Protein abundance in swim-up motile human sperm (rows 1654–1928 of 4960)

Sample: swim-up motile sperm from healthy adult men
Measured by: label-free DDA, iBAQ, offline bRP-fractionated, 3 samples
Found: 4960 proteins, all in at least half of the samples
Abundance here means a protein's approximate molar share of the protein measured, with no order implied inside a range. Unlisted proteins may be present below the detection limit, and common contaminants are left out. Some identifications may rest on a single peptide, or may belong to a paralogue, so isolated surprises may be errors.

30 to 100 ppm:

| gene | accession | protein |
| --- | --- | --- |
| AASDHPPT | Q9NRN7 | L-aminoadipate-semialdehyde dehydrogenase-phosphopantetheinyl transferase |
| AASS | Q9UDR5 | Alpha-aminoadipic semialdehyde synthase, mitochondrial |
| ABCB6 | Q9NP58 | ATP-binding cassette sub-family B member 6 |
| ABCE1 | P61221 | ATP-binding cassette sub-family E member 1 |
| ACO1 | P21399 | Cytoplasmic aconitate hydratase |
| ACTR1B | P42025 | Beta-centractin |
| ACYP2 | P14621 | Acylphosphatase-2 |
| AGPAT3 | Q9NRZ7 | 1-acyl-sn-glycerol-3-phosphate acyltransferase gamma |
| AGRN | O00468 | Agrin |
| ALAD | P13716 | Delta-aminolevulinic acid dehydratase |
| ALDH1A1 | P00352 | Aldehyde dehydrogenase 1A1 |
| ALDH5A1 | P51649 | Succinate-semialdehyde dehydrogenase, mitochondrial |
| ALDH7A1 | P49419 | Alpha-aminoadipic semialdehyde dehydrogenase |
| AMDHD2 | Q9Y303 | N-acetylglucosamine-6-phosphate deacetylase |
| ANKRD45 | Q5TZF3 | Ankyrin repeat domain-containing protein 45 |
| ANP32A | P39687 | Acidic leucine-rich nuclear phosphoprotein 32 family member A |
| AP2M1 | Q96CW1 | AP-2 complex subunit mu |
| ARF5 | P84085 | ADP-ribosylation factor 5 |
| ARL8A | Q96BM9 | ADP-ribosylation factor-like protein 8A |
| ARMC8 | Q8IUR7 | Armadillo repeat-containing protein 8 |
| ATAD1 | Q8NBU5 | Outer mitochondrial transmembrane helix translocase |
| ATG3 | Q9NT62 | Ubiquitin-like-conjugating enzyme ATG3 |
| ATP6V0D1 | P61421 | V-type proton ATPase subunit d 1 |
| ATRN | O75882 | Attractin |
| BCAT2 | O15382 | Branched-chain-amino-acid aminotransferase, mitochondrial |
| BDH1 | Q02338 | D-beta-hydroxybutyrate dehydrogenase, mitochondrial |
| BICD2 | Q8TD16 | Protein bicaudal D homolog 2 |
| BLVRA | P53004 | Biliverdin reductase A |
| BPHL | Q86WA6 | Serine hydrolase BPHL |
| BRI3BP | Q8WY22 | BRI3-binding protein |
| BSCL2 | Q96G97 | Seipin |
| BTF3L4 | Q96K17 | Transcription factor BTF3 homolog 4 |
| C16orf82 | Q7Z2V1 | Protein TNT |
| C2orf74 | A8MZ97 | Uncharacterized protein C2orf74 |
| C6orf120 | Q7Z4R8 | UPF0669 protein C6orf120 |
| CAPN11 | Q9UMQ6 | Calpain-11 |
| CAPN2 | P17655 | Calpain-2 catalytic subunit |
| CAPS | Q13938 | Calcyphosin |
| CATIP | Q7Z7H3 | Ciliogenesis-associated TTC17-interacting protein |
| CCDC116 | Q8IYX3 | Coiled-coil domain-containing protein 116 |
| CCS | O14618 | Copper chaperone for superoxide dismutase |
| CDH1 | P12830 | Cadherin-1 |
| CDRT4 | Q8N9R6 | CMT1A duplicated region transcript 4 protein |
| CFAP100 | Q494V2 | Cilia- and flagella-associated protein 100 |
| CFAP119 | A1A4V9 | Cilia- and flagella-associated protein 119 |
| CFAP251 | Q8TBY9 | Cilia- and flagella-associated protein 251 |
| CFAP299 | Q6V702 | Cilia- and flagella-associated protein 299 |
| CFAP47 | Q6ZTR5 | Cilia- and flagella-associated protein 47 |
| CFAP68 | Q9H5F2 | Cilia- and flagella-associated protein 68 |
| CFAP69 | A5D8W1 | Cilia- and flagella-associated protein 69 |
| CIMAP2 | Q3ZCV2 | Ciliary microtubule-associated protein 2 |
| CIMAP3 | Q8TCI5 | Ciliary microtubule-associated protein 3 |
| CIMIP1 | Q9H1P6 | Ciliary microtubule inner protein 1 |
| CISD2 | Q8N5K1 | CDGSH iron-sulfur domain-containing protein 2 |
| CLIC4 | Q9Y696 | Chloride intracellular channel protein 4 |
| CLK4 | Q9HAZ1 | Dual specificity protein kinase CLK4 |
| CLPTM1 | O96005 | Putative lipid scramblase CLPTM1 |
| CLUAP1 | Q96AJ1 | Clusterin-associated protein 1 |
| COPG1 | Q9Y678 | Coatomer subunit gamma-1 |
| COPS5 | Q92905 | COP9 signalosome complex subunit 5 |
| COPS7B | Q9H9Q2 | COP9 signalosome complex subunit 7b |
| COPS8 | Q99627 | COP9 signalosome complex subunit 8 |
| CORO1C | Q9ULV4 | Coronin-1C |
| CRABP2 | P29373 | Cellular retinoic acid-binding protein 2 |
| CRELD2 | Q6UXH1 | Protein disulfide isomerase CRELD2 |
| CRYZL1 | O95825 | Quinone oxidoreductase-like protein 1 |
| CSNK2A2IP | A0A1B0GTH6 | Casein kinase II subunit alpha'-interacting protein |
| CSRP1 | P21291 | Cysteine and glycine-rich protein 1 |
| CST8 | O60676 | Cystatin-8 |
| CUL2 | Q13617 | Cullin-2 |
| CYB561D2 | O14569 | Transmembrane reductase CYB561D2 |
| CYRIB | Q9NUQ9 | CYFIP-related Rac1 interactor B |
| DCTN5 | Q9BTE1 | Dynactin subunit 5 |
| DEFB121 | Q5J5C9 | Beta-defensin 121 |
| DERL2 | Q9GZP9 | Derlin-2 |
| DMAC1 | Q96GE9 | Distal membrane-arm assembly complex protein 1 |
| DNAH3 | Q8TD57 | Dynein axonemal heavy chain 3 |
| DNAI4 | Q5VTH9 | Dynein axonemal intermediate chain 4 |
| DNAJB9 | Q9UBS3 | DnaJ homolog subfamily B member 9 |
| DOLPP1 | Q86YN1 | Dolichyldiphosphatase 1 |
| DPRX | A6NFQ7 | Divergent paired-related homeobox |
| DRC1 | Q96MC2 | Dynein regulatory complex protein 1 |
| DRICH1 | Q6PGQ1 | Aspartate-rich protein 1 |
| DYDC1 | Q8WWB3 | DPY30 domain-containing protein 1 |
| DYNLT2B | Q8WW35 | Dynein light chain Tctex-type protein 2B |
| EBP | Q15125 | 3-beta-hydroxysteroid-Delta(8),Delta(7)-isomerase |
| ECM1 | Q16610 | Extracellular matrix protein 1 |
| EFCAB10 | A6NFE3 | EF-hand calcium-binding domain-containing protein 10 |
| EFCAB14 | O75071 | EF-hand calcium-binding domain-containing protein 14 |
| EFCAB5 | A4FU69 | EF-hand calcium-binding domain-containing protein 5 |
| EFHD2 | Q96C19 | EF-hand domain-containing protein D2 |
| EFR3A | Q14156 | Protein EFR3 homolog A |
| EIF1/EIF1B | P41567 | Eukaryotic translation initiation factor 1 |
| EIF3A | Q14152 | Eukaryotic translation initiation factor 3 subunit A |
| EIF3D | O15371 | Eukaryotic translation initiation factor 3 subunit D |
| EIF3G | O75821 | Eukaryotic translation initiation factor 3 subunit G |
| EIF3H | O15372 | Eukaryotic translation initiation factor 3 subunit H |
| EML4 | Q9HC35 | Echinoderm microtubule-associated protein-like 4 |
| ERGIC1 | Q969X5 | Endoplasmic reticulum-Golgi intermediate compartment protein 1 |
| ERLEC1 | Q96DZ1 | Endoplasmic reticulum lectin 1 |
| ERLN | P0DI80 | Endoregulin |
| ETNK2 | Q9NVF9 | Ethanolamine kinase 2 |
| FAM114A2 | Q9NRY5 | Protein FAM114A2 |
| FAM118B | Q9BPY3 | Protein FAM118B |
| FAM174A | Q8TBP5 | Membrane protein FAM174A |
| FBP1 | P09467 | Fructose-1,6-bisphosphatase 1 |
| FHL5 | Q5TD97 | Four and a half LIM domains protein 5 |
| FKBP11 | Q9NYL4 | Peptidyl-prolyl cis-trans isomerase FKBP11 |
| FKBP3 | Q00688 | Peptidyl-prolyl cis-trans isomerase FKBP3 |
| FKBP5 | Q13451 | Peptidyl-prolyl cis-trans isomerase FKBP5 |
| FLOT1 | O75955 | Flotillin-1 |
| FLOT2 | Q14254 | Flotillin-2 |
| FRZB | Q92765 | Secreted frizzled-related protein 3 |
| FSD1L | Q9BXM9 | FSD1-like protein |
| FUT8 | Q9BYC5 | Alpha-(1,6)-fucosyltransferase |
| G6PC3 | Q9BUM1 | Glucose-6-phosphatase 3 |
| GART | P22102 | Trifunctional purine biosynthetic protein adenosine-3 |
| GDAP1 | Q8TB36 | Ganglioside-induced differentiation-associated protein 1 |
| GET3 | O43681 | ATPase GET3 |
| GLUD1 | P00367 | Glutamate dehydrogenase 1, mitochondrial |
| GMFB | P60983 | Glia maturation factor beta |
| GMPR | P36959 | GMP reductase 1 |
| GNAS | P63092 | Guanine nucleotide-binding protein G(s) subunit alpha isoforms short |
| GPC4 | O75487 | Glypican-4 |
| GPS1 | Q13098 | COP9 signalosome complex subunit 1 |
| GUSB | P08236 | Beta-glucuronidase |
| HACD3 | Q9P035 | Very-long-chain (3R)-3-hydroxyacyl-CoA dehydratase 3 |
| HDHD2 | Q9H0R4 | Haloacid dehalogenase-like hydrolase domain-containing protein 2 |
| HDHD5 | Q9BXW7 | Haloacid dehalogenase-like hydrolase domain-containing 5 |
| HIDE1 | A8MVS5 | Protein HIDE1 |
| HINT2 | Q9BX68 | Adenosine 5'-monophosphoramidase HINT2 |
| HNRNPA1/HNRNPA1L2 | P09651 | Heterogeneous nuclear ribonucleoprotein A1 |
| HNRNPA3 | P51991 | Heterogeneous nuclear ribonucleoprotein A3 |
| HNRNPC/HNRNPCL4/HNRNPCL1/… | P07910 | Heterogeneous nuclear ribonucleoproteins C1/C2 |
| HNRNPD | Q14103 | Heterogeneous nuclear ribonucleoprotein D0 |
| HNRNPK | P61978 | Heterogeneous nuclear ribonucleoprotein K |
| HSDL1 | Q3SXM5 | Inactive hydroxysteroid dehydrogenase-like protein 1 |
| HSDL2 | Q6YN16 | Hydroxysteroid dehydrogenase-like protein 2 |
| HTRA2 | O43464 | Serine protease HTRA2, mitochondrial |
| HYDIN | Q4G0P3 | Hydrocephalus-inducing protein homolog |
| IDI1 | Q13907 | Isopentenyl-diphosphate Delta-isomerase 1 |
| IER3IP1 | Q9Y5U9 | Immediate early response 3-interacting protein 1 |
| IFT27 | Q9BW83 | Intraflagellar transport protein 27 homolog |
| IGBP1 | P78318 | Immunoglobulin-binding protein 1 |
| JUP | P14923 | Junction plakoglobin |
| KIF5B | P33176 | Kinesin-1 heavy chain |
| KNSTRN | Q9Y448 | Small kinetochore-associated protein |
| KPNA4 | O00629 | Importin subunit alpha-3 |
| LANCL2 | Q9NS86 | LanC-like protein 2 |
| LIPI | Q6XZB0 | Lipase member I |
| LNPK | Q9C0E8 | Endoplasmic reticulum junction formation protein lunapark |
| LRRC52 | Q8N7C0 | Leucine-rich repeat-containing protein 52 |
| LSM2 | Q9Y333 | U6 snRNA-associated Sm-like protein LSm2 |
| LSM5 | Q9Y4Y9 | U6 snRNA-associated Sm-like protein LSm5 |
| LSM8 | O95777 | U6 snRNA-associated Sm-like protein LSm8 |
| MARCHF10 | Q8NA82 | Probable E3 ubiquitin-protein ligase MARCHF10 |
| MBOAT7 | Q96N66 | Membrane-bound acylglycerophosphatidylinositol O-acyltransferase MBOAT7 |
| MCTS1 | Q9ULC4 | Malignant T-cell-amplified sequence 1 |
| MDH1B | Q5I0G3 | Putative malate dehydrogenase 1B |
| MFGE8 | Q08431 | Lactadherin |
| MICAL1 | Q8TDZ2 | [F-actin]-monooxygenase MICAL1 |
| MLYCD | O95822 | Malonyl-CoA decarboxylase, mitochondrial |
| MMUT | P22033 | Methylmalonyl-CoA mutase, mitochondrial |
| MOGS | Q13724 | Mannosyl-oligosaccharide glucosidase |
| MORN5 | Q5VZ52 | MORN repeat-containing protein 5 |
| MT-ND5 | P03915 | NADH-ubiquinone oxidoreductase chain 5 |
| MTAP | Q13126 | S-methyl-5'-thioadenosine phosphorylase |
| MVK | Q03426 | Mevalonate kinase |
| MYCBPAP | Q8TBZ2 | MYCBP-associated protein |
| NAA11 | Q9BSU3 | N-alpha-acetyltransferase 11 |
| NAA50 | Q9GZZ1 | N-alpha-acetyltransferase 50 |
| NAPRT | Q6XQN6 | Nicotinate phosphoribosyltransferase |
| NDUFB5 | O43674 | NADH dehydrogenase [ubiquinone] 1 beta subcomplex subunit 5, mitochondrial |
| NDUFB8 | O95169 | NADH dehydrogenase [ubiquinone] 1 beta subcomplex subunit 8, mitochondrial |
| NEFH | P12036 | Neurofilament heavy polypeptide |
| NIPSNAP2 | O75323 | Protein NipSnap homolog 2 |
| NQO2 | P16083 | Ribosyldihydronicotinamide dehydrogenase [quinone] |
| NT5C2 | P49902 | Cytosolic purine 5'-nucleotidase |
| NUDCD2 | Q8WVJ2 | NudC domain-containing protein 2 |
| NUP214 | P35658 | Nuclear pore complex protein Nup214 |
| OPA1 | O60313 | Dynamin-like GTPase OPA1, mitochondrial |
| OSBP2 | Q969R2 | Oxysterol-binding protein 2 |
| OTUD6A | Q7L8S5 | OTU domain-containing protein 6A |
| OXSR1 | O95747 | Serine/threonine-protein kinase OSR1 |
| PDK3 | Q15120 | [Pyruvate dehydrogenase (acetyl-transferring)] kinase isozyme 3, mitochondrial |
| PHF7 | Q9BWX1 | E3 ubiquitin-protein ligase PHF7 |
| PHTF1 | Q9UMS5 | Protein PHTF1 |
| PIERCE2 | H3BRN8 | Piercer of microtubule wall 2 protein |
| PLA1A | Q53H76 | Phospholipase A1 member A |
| PLBD2 | Q8NHP8 | Putative phospholipase B-like 2 |
| PMM2 | O15305 | Phosphomannomutase 2 |
| PMPCA | Q10713 | Mitochondrial-processing peptidase subunit alpha |
| POC1A | Q8NBT0 | POC1 centriolar protein homolog A |
| PPP2R2C | Q9Y2T4 | Serine/threonine-protein phosphatase 2A 55 kDa regulatory subunit B gamma isoform |
| PPP4R1 | Q8TF05 | Serine/threonine-protein phosphatase 4 regulatory subunit 1 |
| PSME3 | P61289 | Proteasome activator complex subunit 3 |
| PSMG3 | Q9BT73 | Proteasome assembly chaperone 3 |
| PTGES | O14684 | Prostaglandin E synthase |
| PTPN12 | Q05209 | Tyrosine-protein phosphatase non-receptor type 12 |
| PTTG1IP | P53801 | Pituitary tumor-transforming gene 1 protein-interacting protein |
| PURA | Q00577 | Transcriptional activator protein Pur-alpha |
| QSOX1 | O00391 | Sulfhydryl oxidase 1 |
| RAB10 | P61026 | Ras-related protein Rab-10 |
| RABL2A | Q9UBK7 | Rab-like protein 2A |
| RANGAP1 | P46060 | Ran GTPase-activating protein 1 |
| RANGRF | Q9HD47 | Ran guanine nucleotide release factor |
| RDH14 | Q9HBH5 | Retinol dehydrogenase 14 |
| RGS22 | Q8NE09 | Regulator of G-protein signaling 22 |
| RHOC | P08134 | Rho-related GTP-binding protein RhoC |
| RIC8A | Q9NPQ8 | Chaperone Ric-8A |
| RTCB | Q9Y3I0 | RNA-splicing ligase RtcB homolog |
| RTN4 | Q9NQC3 | Reticulon-4 |
| SAR1A | Q9NR31 | Small COPII coat GTPase SAR1A |
| SCRN2 | Q96FV2 | Secernin-2 |
| SEC61G | P60059 | Protein transport protein Sec61 subunit gamma |
| SEC62 | Q99442 | Translocation protein SEC62 |
| SGTA | O43765 | Small glutamine-rich tetratricopeptide repeat-containing protein alpha |
| SH3GL1 | Q99961 | Endophilin-A2 |
| SHTN1 | A0MZ66 | Shootin-1 |
| SKIC8 | Q9GZS3 | Superkiller complex protein 8 |
| SLC25A12 | O75746 | Electrogenic aspartate/glutamate antiporter SLC25A12, mitochondrial |
| SLC25A15 | Q9Y619 | Mitochondrial ornithine transporter 1 |
| SLC25A42 | Q86VD7 | Mitochondrial coenzyme A transporter SLC25A42 |
| SLC2A3 | P11169 | Solute carrier family 2, facilitated glucose transporter member 3 |
| SLC66A2 | Q8N2U9 | Solute carrier family 66 member 2 |
| SMIM13 | P0DJ93 | Small integral membrane protein 13 |
| SND1 | Q7KZF4 | Staphylococcal nuclease domain-containing protein 1 |
| SNRPD2 | P62316 | Small nuclear ribonucleoprotein Sm D2 |
| SNX8 | Q9Y5X2 | Sorting nexin-8 |
| SPAG17 | Q6Q759 | Sperm-associated antigen 17 |
| SPATA17 | Q96L03 | Spermatogenesis-associated protein 17 |
| SRPK1 | Q96SB4 | SRSF protein kinase 1 |
| SRSF1 | Q07955 | Serine/arginine-rich splicing factor 1 |
| STAT5B/STAT5A | P51692 | Signal transducer and activator of transcription 5B |
| STKLD1 | Q8NE28 | Serine/threonine kinase-like domain-containing protein STKLD1 |
| STX2 | P32856 | Syntaxin-2 |
| STYXL1 | Q9Y6J8 | Serine/threonine/tyrosine-interacting-like protein 1 |
| SUCLG2 | Q96I99 | Succinate--CoA ligase [GDP-forming] subunit beta, mitochondrial |
| SUMF2 | Q8NBJ7 | Inactive C-alpha-formylglycine-generating enzyme 2 |
| TARS1 | P26639 | Threonine--tRNA ligase 1, cytoplasmic |
| TEX11 | Q8IYF3 | Testis-expressed protein 11 |
| TEX264 | Q9Y6I9 | Testis-expressed protein 264 |
| TEX47 | Q8TBZ9 | Testis-expressed protein 47 |
| TGM2 | P21980 | Protein-glutamine gamma-glutamyltransferase 2 |
| TIGAR | Q9NQ88 | Fructose-2,6-bisphosphatase TIGAR |
| TLCD3A | Q8TBR7 | TLC domain-containing protein 3A |
| TM9SF3 | Q9HD45 | Transmembrane 9 superfamily member 3 |
| TMED5 | Q9Y3A6 | Transmembrane emp24 domain-containing protein 5 |
| TMEFF2 | Q9UIK5 | Tomoregulin-2 |
| TMEM254 | Q8TBM7 | Transmembrane protein 254 |
| TMEM97 | Q5BJF2 | Sigma intracellular receptor 2 |
| TMPRSS2 | O15393 | Transmembrane protease serine 2 |
| TMT1A | Q9H8H3 | Thiol S-methyltransferase TMT1A |
| TNFAIP8L1 | Q8WVP5 | Tumor necrosis factor alpha-induced protein 8-like protein 1 |
| TOMM22 | Q9NS69 | Mitochondrial import receptor subunit TOM22 homolog |
| TPTE | P56180 | Putative tyrosine-protein phosphatase TPTE |
| TRIM36 | Q9NQ86 | E3 ubiquitin-protein ligase TRIM36 |
| TRIM69 | Q86WT6 | E3 ubiquitin-protein ligase TRIM69 |
| TSG101 | Q99816 | Tumor susceptibility gene 101 protein |
| TSKS | Q9UJT2 | Testis-specific serine kinase substrate |
| TSSK4 | Q6SA08 | Testis-specific serine/threonine-protein kinase 4 |
| TUBA1B | P68363 | Tubulin alpha-1B chain |
| TUBA8 | Q9NY65 | Tubulin alpha-8 chain |
| TUBB | P07437 | Tubulin beta chain |
| TWF2 | Q6IBS0 | Twinfilin-2 |
| UBE2K | P61086 | Ubiquitin-conjugating enzyme E2 K |
| UBE4A | Q14139 | Ubiquitin conjugation factor E4 A |
| UBR4 | Q5T4S7 | E3 ubiquitin-protein ligase UBR4 |
| UGGT1 | Q9NYU2 | UDP-glucose:glycoprotein glucosyltransferase 1 |
| VAMP4 | O75379 | Vesicle-associated membrane protein 4 |
| VAMP8 | Q9BV40 | Vesicle-associated membrane protein 8 |
| WFDC11 | Q8NEX6 | Protein WFDC11 |
| WIPI2 | Q9Y4P8 | WD repeat domain phosphoinositide-interacting protein 2 |
| XPOT | O43592 | Exportin-T |
| YWHAH | Q04917 | 14-3-3 protein eta |